**CLTC (Clathrin heavy chain) in Macaca mulatta**

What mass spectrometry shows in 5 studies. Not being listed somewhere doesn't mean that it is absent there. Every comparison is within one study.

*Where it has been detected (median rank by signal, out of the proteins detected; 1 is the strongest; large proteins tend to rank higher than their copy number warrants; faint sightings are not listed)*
- superior temporal gyrus; rank 60 of 6000 (1 study)
- hippocampus; rank 70 of 5800 (1 study)
- supramarginal gyrus; rank 78 of 6200 (1 study)
- frontal pole; rank 86 of 6000 (1 study)
- dorsolateral prefrontal cortex; rank 41 of 1100 (1 study)
- hypothalamus; rank 120 of 6100 (1 study)
- primary visual cortex; rank 69 of 1200 (1 study)
- pituitary gland; rank 190 of 7200 (1 study)
- entorhinal cortex; rank 90 of 1300 (1 study)
- stomach; rank 200 of 6600 (1 study)
- lung; rank 200 of 6200 (1 study)
- cecum; rank 210 of 6500 (1 study)
- adrenal gland; rank 240 of 7100 (1 study)
- kidney; rank 240 of 5900 (1 study)
- spleen; rank 260 of 6400 (1 study)
- ovary; rank 230 of 4400 (1 study)
- fallopian tube; rank 290 of 6400 (1 study)
- thyroid gland; rank 280 of 5000 (1 study)
- carotid artery; rank 260 of 4500 (1 study)
- ileocecum; rank 300 of 5300 (1 study)
- duodenum; rank 320 of 5900 (1 study)
- thymus; rank 360 of 6800 (1 study)
- pancreas; rank 320 of 5300 (1 study)
- aortic arch; rank 320 of 4800 (1 study)
- uterus; rank 340 of 4800 (1 study)
- femoral vein; rank 320 of 3300 (1 study)
- femoral artery; rank 340 of 3500 (1 study)
- liver; rank 490 of 4900 (1 study)
- facial skin; rank 410 of 3400 (1 study)
- skin of back; rank 580 of 5300 (1 study)
- heart; rank 640 of 3300 (1 study)
- seminal plasma; rank 550 of 1600 (1 study)
- skeletal muscle; rank 910 of 2000 (1 study)

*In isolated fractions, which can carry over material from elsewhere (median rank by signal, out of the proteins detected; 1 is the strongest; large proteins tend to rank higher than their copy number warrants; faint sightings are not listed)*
- lens nucleus, water-insoluble fraction; rank 51 of 270 (1 study)

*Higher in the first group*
- water-insoluble vs water-soluble fraction, young [lens nucleus of female rhesus macaques]: 2.2-fold (n=4)

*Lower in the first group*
- gestation day 135 vs day 110 [albumin-depleted amniotic fluid from pregnant rhesus macaques]: 1.5-fold (n=7)